# RHTO_04212 – NmrA family transcriptional regulator, Rhodotorula toruloides [M7WGU8]

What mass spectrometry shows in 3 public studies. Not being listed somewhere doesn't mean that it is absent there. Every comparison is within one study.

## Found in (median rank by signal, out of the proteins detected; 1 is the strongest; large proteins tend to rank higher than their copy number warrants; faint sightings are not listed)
cultured cells; #540 of 2800 (3 studies, 540 to 1500)

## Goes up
xylose vs glucose as sole carbon source — Rhodotorula toruloides CBS 14 cells grown in batch bioreactor cultures under nitrogen limitation — 7.4x (n=3)
120 h stationary phase vs 48 h exponential phase — Rhodotorula toruloides cells grown on xylose in batch bioreactors — 1.9x (n=3)
168 h late stationary phase vs 48 h exponential phase — Rhodotorula toruloides cells grown on xylose in batch bioreactors — 1.9x (n=3)

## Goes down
adapted strain with 20 mmol/L H2O2 (171 h) vs parental strain without H2O2 (168 h), both in late stationary phase — Rhodotorula toruloides cells grown on xylose in batch bioreactors — 1.7x (n=3)